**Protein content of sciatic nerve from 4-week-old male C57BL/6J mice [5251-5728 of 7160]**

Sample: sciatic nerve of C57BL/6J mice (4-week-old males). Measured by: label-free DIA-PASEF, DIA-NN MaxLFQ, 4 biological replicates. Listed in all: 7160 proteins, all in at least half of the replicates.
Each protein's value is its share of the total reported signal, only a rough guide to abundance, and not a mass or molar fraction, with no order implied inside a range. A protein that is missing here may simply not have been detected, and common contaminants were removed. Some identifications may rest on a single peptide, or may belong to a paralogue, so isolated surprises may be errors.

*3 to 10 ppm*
Gene name	Name
Aaas	Aladin
Abca3	Phospholipid-transporting ATPase ABCA3
Abca7	ATP-binding cassette sub-family A member 7
Abcc1	Multidrug resistance-associated protein 1
Abcc4	ATP-binding cassette sub-family C member 4
Abcc9	ATP-binding cassette sub-family C member 9
Abcd4	Lysosomal cobalamin transporter ABCD4
Abtb2	Ankyrin repeat and BTB/POZ domain-containing protein 2
Acot8	Acyl-coenzyme A thioesterase 8
Acvr1	Activin receptor type-1
Adcy5/Adcy6	Adenylate cyclase type 5
Adgrg1	Adhesion G-protein coupled receptor G1
Adgrl3	Adhesion G protein-coupled receptor L3
Afg1l	AFG1-like ATPase
Ag2	Uncharacterized protein C11orf96 homolog
Ahctf1	Protein ELYS
Ak4	Adenylate kinase 4, mitochondrial
Aldh1b1	Aldehyde dehydrogenase X, mitochondrial
Alg1	Chitobiosyldiphosphodolichol beta-mannosyltransferase
Alg11	GDP-Man:Man(3)GlcNAc(2)-PP-Dol alpha-1,2-mannosyltransferase
Amn1	Protein AMN1 homolog
Amotl1	Angiomotin-like protein 1
Ang	Angiogenin
Angel2	Protein angel homolog 2
Angptl7	Angiopoietin-related protein 7
Ankrd13c	Ankyrin repeat domain-containing protein 13C
Ankzf1	tRNA endonuclease ANKZF1
Ano8	Anoctamin-8
Aph1a	Gamma-secretase subunit APH-1A
Arg1	Arginase-1
Arhgap22	Rho GTPase-activating protein 22
Arhgap25	Rho GTPase-activating protein 25
Arhgap28	Rho GTPase-activating protein 28
Arhgef10l	Rho guanine nucleotide exchange factor 10-like protein
Arhgef16	Rho guanine nucleotide exchange factor 16
Arl6ip6	ADP-ribosylation factor-like protein 6-interacting protein 6
Armcx3	Armadillo repeat-containing X-linked protein 3
Arrdc1	Arrestin domain-containing protein 1
Arsk	Arylsulfatase K
Ascc2	Activating signal cointegrator 1 complex subunit 2
Ascc3	Activating signal cointegrator 1 complex subunit 3
Ash2l	Set1/Ash2 histone methyltransferase complex subunit ASH2
Atf7ip	Activating transcription factor 7-interacting protein 1
Atp1a4	Sodium/potassium-transporting ATPase subunit alpha-4
Atp6ap2	Renin receptor
Atp6v0a2	V-type proton ATPase 116 kDa subunit a 2
Atpaf1	ATP synthase mitochondrial F1 complex assembly factor 1
Atrn	Attractin
Aven	Cell death regulator Aven
Avl9	Late secretory pathway protein AVL9 homolog
Bace1	Beta-secretase 1
Baiap2l1	BAR/IMD domain-containing adapter protein 2-like 1
Bcar1	Breast cancer anti-estrogen resistance protein 1
Bcas2	Pre-mRNA-splicing factor SPF27
Bet1	BET1 homolog
Bloc1s2	Biogenesis of lysosome-related organelles complex 1 subunit 2
Bmp1	Bone morphogenetic protein 1
Bmpr2	Bone morphogenetic protein receptor type-2
Bok	Bcl-2-related ovarian killer protein
Brat1	Integrator complex assembly factor BRAT1
Brd4	Bromodomain-containing protein 4
C1qtnf6	Complement C1q tumor necrosis factor-related protein 6
C1ra/C1rb	Complement C1r-A subcomponent
Cacnb1	Voltage-dependent L-type calcium channel subunit beta-1
Calhm2	Calcium homeostasis modulator protein 2
Camkk2	Calcium/calmodulin-dependent protein kinase kinase 2
Casp1	Caspase-1
Castor2	Cytosolic arginine sensor for mTORC1 subunit 2
Ccdc186	Coiled-coil domain-containing protein 186
Ccdc32	Coiled-coil domain-containing protein 32
Ccdc51	Mitochondrial potassium channel
Ccdc88a	Girdin
Ccpg1	Cell cycle progression protein 1
Cd300lg	CMRF35-like molecule 9
Cd5l	CD5 antigen-like
Cdk2	Cyclin-dependent kinase 2
Cenpe	Centromere-associated protein E
Cep128	Centrosomal protein of 128 kDa
Cep250	Centrosome-associated protein CEP250
Cep43	Centrosomal protein 43
Champ1	Chromosome alignment-maintaining phosphoprotein 1
Chek1	Serine/threonine-protein kinase Chk1
Ciao1	Probable cytosolic iron-sulfur protein assembly protein CIAO1
Ciao2b	Cytosolic iron-sulfur assembly component 2B
Clcn5	H(+)/Cl(-) exchange transporter 5
Clic6	Chloride intracellular channel protein 6
Clvs1/Clvs2	Clavesin-1
Cnksr2	Connector enhancer of kinase suppressor of ras 2
Cnot7	CCR4-NOT transcription complex subunit 7
Colgalt2	Procollagen galactosyltransferase 2
Coq5	2-methoxy-6-polyprenyl-1,4-benzoquinol methylase, mitochondrial
Coq8b	Atypical kinase COQ8B, mitochondrial
Cox15	Heme A synthase COX15
Cox16	Cytochrome c oxidase assembly protein COX16 homolog, mitochondrial
Cox7a1	Cytochrome c oxidase subunit 7A1, mitochondrial
Cox7c	Cytochrome c oxidase subunit 7C, mitochondrial
Cpsf4	Cleavage and polyadenylation specificity factor subunit 4
Cpt1b	Carnitine O-palmitoyltransferase 1, muscle isoform
Cracd	Capping protein-inhibiting regulator of actin dynamics
Crbn	Protein cereblon
Creg1	Protein CREG1
Crtc2	CREB-regulated transcription coactivator 2
Crybb1	Beta-crystallin B1
Csdc2	Cold shock domain-containing protein C2
Csnk1g3	Casein kinase I isoform gamma-3
Ctdnep1	CTD nuclear envelope phosphatase 1
Ctif	CBP80/20-dependent translation initiation factor
Ctr9	RNA polymerase-associated protein CTR9 homolog
Ctse	Cathepsin E
Ctsf	Cathepsin F
Ctsk	Cathepsin K
Ctsl	Procathepsin L
Cttnbp2	Cortactin-binding protein 2
Cuedc1	CUE domain-containing protein 1
Cul9	Cullin-9
Cwc22	Pre-mRNA-splicing factor CWC22 homolog
Cwc27	Spliceosome-associated protein CWC27 homolog
Cyp2d26	Cytochrome P450 2D26
Cyp2f2	Cytochrome P450 2F2
Cystm1	Cysteine-rich and transmembrane domain-containing protein 1
Cyth2	Cytohesin-2
Daglb	Diacylglycerol lipase-beta
Ddx47	Probable ATP-dependent RNA helicase DDX47
Ddx50	ATP-dependent RNA helicase DDX50
Dgka	Diacylglycerol kinase alpha
Dgke	Diacylglycerol kinase epsilon
Dlc1	Rho GTPase-activating protein 7
Dmap1	DNA methyltransferase 1-associated protein 1
Dnajb14	DnaJ homolog subfamily B member 14
Dnajb5	DnaJ homolog subfamily B member 5
Dnajc17	DnaJ homolog subfamily C member 17
Dnase1l1	Deoxyribonuclease-1-like 1
Dnmt1	DNA (cytosine-5)-methyltransferase 1
Dohh	Deoxyhypusine hydroxylase
Drc1	Dynein regulatory complex protein 1
Dvl1	Segment polarity protein dishevelled homolog DVL-1
Ear2	Eosinophil cationic protein 2
Echdc2	Enoyl-CoA hydratase domain-containing protein 2, mitochondrial
Ecm2	Extracellular matrix protein 2
Ecscr	Endothelial cell-specific chemotaxis regulator
EEF1AKNMT	
Eef2k	Eukaryotic elongation factor 2 kinase
Egflam	Pikachurin
Elp6	Elongator complex protein 6
Emc10	ER membrane protein complex subunit 10
Epb41l5	Band 4.1-like protein 5
Erlec1	Endoplasmic reticulum lectin 1
Evc2	Limbin
Exoc6	Exocyst complex component 6
Ext2	Exostosin-2
Fam171a2	Protein FAM171A2
Fam241b	Protein FAM241B
Fam3a	Protein FAM3A
Fbxl15	F-box/LRR-repeat protein 15
Fbxl4	F-box/LRR-repeat protein 4
Fbxo15	F-box only protein 15
Fbxo42	F-box only protein 42
Fgfr1	Fibroblast growth factor receptor 1
Fibp	Acidic fibroblast growth factor intracellular-binding protein
Fmnl3	Formin-like protein 3
Fn3k	Fructosamine-3-kinase
Fto	Alpha-ketoglutarate-dependent dioxygenase FTO
Fxn	Frataxin, mitochondrial
Gap43	Neuromodulin
Gas6	Growth arrest-specific protein 6
Gatad2a	Transcriptional repressor p66 alpha
Gbp4	Guanylate-binding protein 4
Gfra1	GDNF family receptor alpha-1
Ggact	Gamma-glutamylaminecyclotransferase
Ggh	Gamma-glutamyl hydrolase
Glcci1	Glucocorticoid-induced transcript 1 protein
Gnb3	Guanine nucleotide-binding protein G(I)/G(S)/G(T) subunit beta-3
Golga1	Golgin subfamily A member 1
Golm1	Golgi membrane protein 1
Golm2	Protein GOLM2
Golph3l	Golgi phosphoprotein 3-like
Gp1ba	Platelet glycoprotein Ib alpha chain
Gpam	Glycerol-3-phosphate acyltransferase 1, mitochondrial
Gpr137b	Integral membrane protein GPR137B
Gspt2	Eukaryotic peptide chain release factor GTP-binding subunit ERF3B
Gtf2e1	General transcription factor IIE subunit 1
Gtf2f1	General transcription factor IIF subunit 1
Gtf3c2	General transcription factor 3C polypeptide 2
Gtf3c4	General transcription factor 3C polypeptide 4
Hace1	E3 ubiquitin-protein ligase HACE1
Hcn1/Hcn2/Hcn4	Potassium/sodium hyperpolarization-activated cyclic nucleotide-gated channel 1
Hdac3	Histone deacetylase 3
Heatr5b	HEAT repeat-containing protein 5B
Heatr6	HEAT repeat-containing protein 6
Hecw1	E3 ubiquitin-protein ligase HECW1
Hfe	Hereditary hemochromatosis protein homolog
Homer1	Homer protein homolog 1
Hsbp1	Heat shock factor-binding protein 1
Hspbap1	HSPB1-associated protein 1
Htra1	Serine protease HTRA1
Ica1	Islet cell autoantigen 1
Ids	Iduronate 2-sulfatase
Ifit1	Antiviral innate immune response effector IFIT1
Ift122	Intraflagellar transport protein 122 homolog
Iigp1	Interferon-inducible GTPase 1
Inpp5b	Type II inositol 1,4,5-trisphosphate 5-phosphatase
Inpp5j	Phosphatidylinositol 4,5-bisphosphate 5-phosphatase A
Insr	Insulin receptor
IntS13	Integrator complex subunit 13
Ip6k1	Inositol hexakisphosphate kinase 1
Ipo11	Importin-11
Irak4	Interleukin-1 receptor-associated kinase 4
Irf2bp2	Interferon regulatory factor 2-binding protein 2
Irs1	Insulin receptor substrate 1
Itfg2	KICSTOR complex protein ITFG2
Itgam	Integrin alpha-M
Jph2	Junctophilin-2
Jpt2	Jupiter microtubule associated homolog 2
Jtb	Protein JTB
Kcnc3	Voltage-gated potassium channel KCNC3
Klhl42	Kelch-like protein 42
Krt7	Keratin, type II cytoskeletal 7
Krtcap2	Dolichyl-diphosphooligosaccharide--protein glycosyltransferase subunit KCP2
Ksr1	Kinase suppressor of Ras 1
Larp4b	La-related protein 4B
Las1l	Ribosomal biogenesis protein LAS1L
Leo1	RNA polymerase-associated protein LEO1
Limk2	LIM domain kinase 2
Lman1l	Protein ERGIC-53-like
Lrrc8b	Volume-regulated anion channel subunit LRRC8B
Lsg1	Large subunit GTPase 1 homolog
Lvrn	Aminopeptidase Q
Mad2l1bp	MAD2L1-binding protein
Madd	MAP kinase-activating death domain protein
Maea	E3 ubiquitin-protein transferase MAEA
Man1a2	Mannosyl-oligosaccharide 1,2-alpha-mannosidase IB
Map4k2	Mitogen-activated protein kinase kinase kinase kinase 2
Map4k5	Mitogen-activated protein kinase kinase kinase kinase 5
Mapk8ip2	C-Jun-amino-terminal kinase-interacting protein 2
Mapkap1	Target of rapamycin complex 2 subunit MAPKAP1
Mast2	Microtubule-associated serine/threonine-protein kinase 2
Mast4	Microtubule-associated serine/threonine-protein kinase 4
Mcf2l	Guanine nucleotide exchange factor DBS
Mcm3	DNA replication licensing factor MCM3
Mertk	Tyrosine-protein kinase Mer
Mest	Mesoderm-specific transcript protein
Mettl7b	
Mettl9	Protein-L-histidine N-pros-methyltransferase
Miga2	Mitoguardin 2
Mipep	Mitochondrial intermediate peptidase
Mknk1	MAP kinase-interacting serine/threonine-protein kinase 1
Mmaa	Methylmalonic aciduria type A homolog, mitochondrial
Mpv17	Mitochondrial inner membrane protein Mpv17
Mrpl12	Large ribosomal subunit protein bL12m
Mrpl18	Large ribosomal subunit protein uL18m
Mrpl23	Large ribosomal subunit protein uL23m
Mrpl39	Large ribosomal subunit protein mL39
Mrpl4	Large ribosomal subunit protein uL4m
Mrpl49	Large ribosomal subunit protein mL49
Mrpl50	Large ribosomal subunit protein mL50
Mrpl51	Large ribosomal subunit protein mL51
Mrps12	Small ribosomal subunit protein uS12m
Mrps15	Small ribosomal subunit protein uS15m
Mrps27	Small ribosomal subunit protein mS27
Mrps35	Small ribosomal subunit protein mS35
Mrps9	Small ribosomal subunit protein uS9m
Mrtfb	Myocardin-related transcription factor B
Msh2	DNA mismatch repair protein Msh2
Msh6	DNA mismatch repair protein Msh6
Mt-Cyb	Cytochrome b
Mta3	Metastasis-associated protein MTA3
Mterf2	Transcription termination factor 2, mitochondrial
Mthfsd	Methenyltetrahydrofolate synthase domain-containing protein
Mtif2	Translation initiation factor IF-2, mitochondrial
Mtmr10	Myotubularin-related protein 10
Mtnd1	NADH-ubiquinone oxidoreductase chain 1
Mtres1	Mitochondrial transcription rescue factor 1
Mup11/Mup17/Mup18/…	Major urinary protein 11
Mybph	Myosin-binding protein H
Myd88	Myeloid differentiation primary response protein MyD88
Mylk2	Myosin light chain kinase 2, skeletal/cardiac muscle
Myo9a	Unconventional myosin-IXa
N6amt1	
Nab1	NGFI-A-binding protein 1
Nacc2	Nucleus accumbens-associated protein 2
Nbea	Neurobeachin
Ncf2	Neutrophil cytosol factor 2
Ndufaf1	Complex I intermediate-associated protein 30, mitochondrial
Nelfe	Negative elongation factor E
Nfatc2	Nuclear factor of activated T-cells, cytoplasmic 2
Nfyc	Nuclear transcription factor Y subunit gamma
Ngp	Neutrophilic granule protein
Nhlrc3	NHL repeat-containing protein 3
Nhp2	H/ACA ribonucleoprotein complex subunit 2
Nlgn2/Nlgn3	Neuroligin-2
Nol9	Polynucleotide 5'-hydroxyl-kinase NOL9
Nosip	Nitric oxide synthase-interacting protein
Npr2	Atrial natriuretic peptide receptor 2
Nptx1	Neuronal pentraxin-1
Nr2c2ap	Nuclear receptor 2C2-associated protein
Nrxn1	
Nt5c1a	Cytosolic 5'-nucleotidase 1A
Nudt19	Acyl-coenzyme A diphosphatase NUDT19
Nup43	Nucleoporin Nup43
Osbpl6	Oxysterol-binding protein-related protein 6
Pak4	Serine/threonine-protein kinase PAK 4
Pamr1	Inactive serine protease PAMR1
Paqr4	Progestin and adipoQ receptor family member 4
Parg	Poly(ADP-ribose) glycohydrolase
Parl	Presenilin-associated rhomboid-like protein, mitochondrial
Parp12	Protein mono-ADP-ribosyltransferase PARP12
Parp9	Protein mono-ADP-ribosyltransferase PARP9
Pbrm1	Protein polybromo-1
Pbx1	Pre-B-cell leukemia transcription factor 1
Pcdhb14	Protocadherin beta-14
Pcsk2	Neuroendocrine convertase 2
Pdcd2	Programmed cell death protein 2
Pde1a	Dual specificity calcium/calmodulin-dependent 3',5'-cyclic nucleotide phosphodiesterase 1A
Pde5a	cGMP-specific 3',5'-cyclic phosphodiesterase
Pdk4	[Pyruvate dehydrogenase (acetyl-transferring)] kinase isozyme 4, mitochondrial
Pdzd11	PDZ domain-containing protein 11
Pes1	Pescadillo homolog
Pex11b	Peroxisomal membrane protein 11B
Pgap1	GPI inositol-deacylase
Phka1	Phosphorylase b kinase regulatory subunit alpha, skeletal muscle isoform
Pik3ca	Phosphatidylinositol 4,5-bisphosphate 3-kinase catalytic subunit alpha isoform
Plat	Tissue-type plasminogen activator
Pld4	5'-3' exonuclease PLD4
Plxnd1	Plexin-D1
Pnpla2	Patatin-like phospholipase domain-containing protein 2
Polr2g	DNA-directed RNA polymerase II subunit RPB7
Ppcdc	Phosphopantothenoylcysteine decarboxylase
Ppp1r13b	Apoptosis-stimulating of p53 protein 1
Ppp1r13l	RelA-associated inhibitor
Ppp1r14b	Protein phosphatase 1 regulatory subunit 14B
Ppp1r1c	Protein phosphatase 1 regulatory subunit 1C
Ppp1r8	Nuclear inhibitor of protein phosphatase 1
Ppp4r2	Serine/threonine-protein phosphatase 4 regulatory subunit 2
Ppp4r3a	Serine/threonine-protein phosphatase 4 regulatory subunit 3A
Ppt2	Lysosomal thioesterase PPT2
Prkd1/Prkd3	Serine/threonine-protein kinase D1
Prpf38b	Pre-mRNA-splicing factor 38B
Prpf4	U4/U6 small nuclear ribonucleoprotein Prp4
Prpf4b	
Prr14	Proline-rich protein 14
Prrt2	Proline-rich transmembrane protein 2
Prrx1	Paired mesoderm homeobox protein 1
Psd3	PH and SEC7 domain-containing protein 3
Psmg3	Proteasome assembly chaperone 3
Ptk7	Inactive tyrosine-protein kinase 7
Ptpn14	Tyrosine-protein phosphatase non-receptor type 14
Ptpn21	Tyrosine-protein phosphatase non-receptor type 21
Ptprg	Receptor-type tyrosine-protein phosphatase gamma
Pxk	PX domain-containing protein kinase-like protein
Qsox2	Sulfhydryl oxidase 2
Rab38	Ras-related protein Rab-38
Rab3ip	Rab-3A-interacting protein
Rabgap1l	Rab GTPase-activating protein 1-like
Ralgps2	Ras-specific guanine nucleotide-releasing factor RalGPS2
Rap1gap2	Rap1 GTPase-activating protein 2
Rars2	Probable arginine--tRNA ligase, mitochondrial
Rbm27	RNA-binding protein 27
Rbm5	RNA-binding protein 5
Rbmxl1	RNA binding motif protein, X-linked-like-1
Rcbtb2	RCC1 and BTB domain-containing protein 2
Rdh13	Retinol dehydrogenase 13
Retreg1	Reticulophagy regulator 1
Retreg2	Reticulophagy regulator 2
Retreg3	Reticulophagy regulator 3
Rfc2	Replication factor C subunit 2
Rgs7	Regulator of G-protein signaling 7
Rnd3	Rho-related GTP-binding protein RhoE
Rnf40	E3 ubiquitin-protein ligase BRE1B
Romo1	Reactive oxygen species modulator 1
Ror1/Ror2	Inactive tyrosine-protein kinase transmembrane receptor ROR1
Rpl39	Large ribosomal subunit protein eL39
Rprd2	Regulation of nuclear pre-mRNA domain-containing protein 2
Rrm1	Ribonucleoside-diphosphate reductase large subunit
Rrp9	U3 small nucleolar RNA-interacting protein 2
Rusf1	RUS family member 1
Saal1	Protein SAAL1
Scn4a/Scn9a	Sodium channel protein type 4 subunit alpha
Scn9a	Sodium channel protein type 9 subunit alpha
Sec22a	Vesicle-trafficking protein SEC22a
Sema4b	Semaphorin-4B
Serinc1	Serine incorporator 1
Sesn1	Sestrin-1
Sf3b5	Splicing factor 3B subunit 5
Sgf29	SAGA-associated factor 29
Sh3bp5l	SH3 domain-binding protein 5-like
Siae	Sialate O-acetylesterase
Slc12a7	Solute carrier family 12 member 7
Slc25a15	Mitochondrial ornithine transporter 1
Slc25a23	Mitochondrial adenyl nucleotide antiporter SLC25A23
Slc25a42	Mitochondrial coenzyme A transporter SLC25A42
Slc30a1	Proton-coupled zinc antiporter SLC30A1
Slc33a1	Acetyl-coenzyme A transporter 1
Slc36a2	Proton-coupled amino acid transporter 2
Slc43a2	Large neutral amino acids transporter small subunit 4
Slc7a14	Solute carrier family 7 member 14
Slfn5	Schlafen family member 5
Smndc1	Survival of motor neuron-related-splicing factor 30
Smpd4	Sphingomyelin phosphodiesterase 4
Sms	Spermine synthase
Snrk	SNF-related serine/threonine-protein kinase
Snrnp27	U4/U6.U5 small nuclear ribonucleoprotein 27 kDa protein
Snrpf	Small nuclear ribonucleoprotein F
Snx11	Sorting nexin-11
Snx25	Sorting nexin-25
Sos2	Son of sevenless homolog 2
Spats2l	SPATS2-like protein
Spin1	Spindlin-1
Spire2	Protein spire homolog 2
Spns1	Protein spinster homolog 1
Srbd1	S1 RNA-binding domain-containing protein 1
Srpk2	SRSF protein kinase 2
Srpx2	Sushi repeat-containing protein SRPX2
Srxn1	Sulfiredoxin-1
Sumf1	Formylglycine-generating enzyme
Sv2b	Synaptic vesicle glycoprotein 2B
Syf2	Pre-mRNA-splicing factor SYF2
Syk	Tyrosine-protein kinase SYK
Synrg	Synergin gamma
Sytl2	Synaptotagmin-like protein 2
Tanc1	Protein TANC1
Taok2	Serine/threonine-protein kinase TAO2
Tcaf2	TRPM8 channel-associated factor 2
Tcf25	Ribosome quality control complex subunit TCF25
Tenm3	Teneurin-3
Tfcp2/Ubp1	Alpha-globin transcription factor CP2
Tfip11	Tuftelin-interacting protein 11
Thoc3	THO complex subunit 3
Thoc7	THO complex subunit 7 homolog
Thsd7a	Thrombospondin type-1 domain-containing protein 7A
Timm22	Mitochondrial import inner membrane translocase subunit Tim22
Tjap1	Tight junction-associated protein 1
Tle3	Transducin-like enhancer protein 3
Tm7sf3	Transmembrane 7 superfamily member 3
Tmbim6	Bax inhibitor 1
Tmcc1	Transmembrane and coiled-coil domains protein 1
Tmem104	Transmembrane protein 104
Tmem168	Transmembrane protein 168
Tmem176a	Transmembrane protein 176A
Tmem209	Transmembrane protein 209
Tmem223	Transmembrane protein 223
Tmem38a	Trimeric intracellular cation channel type A
Tmem41b	Transmembrane protein 41B
Tnik	Traf2 and NCK-interacting protein kinase
Tnrc6b	Trinucleotide repeat-containing gene 6B protein
Tor1b	Torsin-1B
Tpgs1	Tubulin polyglutamylase complex subunit 1
Traf2	TNF receptor-associated factor 2
Trappc10	Trafficking protein particle complex subunit 10
Trappc2	Trafficking protein particle complex subunit 2
Trim12a	Tripartite motif-containing protein 12A
Trim41	E3 ubiquitin-protein ligase TRIM41
Trim47	E3 ubiquitin-protein ligase TRIM47
Trmt2a	tRNA (uracil-5-)-methyltransferase homolog A
Trpv1	Transient receptor potential cation channel subfamily V member 1
Ttc9c	Tetratricopeptide repeat protein 9C
Tyk2	Non-receptor tyrosine-protein kinase TYK2
Ugt1a7	UDP-glucuronosyltransferase 1A7
Uqcc1	Ubiquinol-cytochrome c reductase complex assembly factor 1
Usp12/Usp46	Ubiquitin carboxyl-terminal hydrolase 12
Usp16	Ubiquitin carboxyl-terminal hydrolase 16
Usp34	Ubiquitin carboxyl-terminal hydrolase 34
Vcam1	Vascular cell adhesion protein 1
Vill	Villin-like protein
Vps37c	Vacuolar protein sorting-associated protein 37C
Vsig10	V-set and immunoglobulin domain-containing protein 10
Wdr24	GATOR2 complex protein WDR24
Wdr35	WD repeat-containing protein 35
Wipf2	WAS/WASL-interacting protein family member 2
Wls	Protein wntless homolog
Wtap	Pre-mRNA-splicing regulator WTAP
Yipf5	Protein YIPF5
Yod1	Ubiquitin thioesterase OTU1
Zbtb20	Zinc finger and BTB domain-containing protein 20
Zc3h4	Zinc finger CCCH domain-containing protein 4
Zcchc8	Zinc finger CCHC domain-containing protein 8
Zfand2b	AN1-type zinc finger protein 2B
Zhx3	Zinc fingers and homeoboxes protein 3
Zmynd11	Zinc finger MYND domain-containing protein 11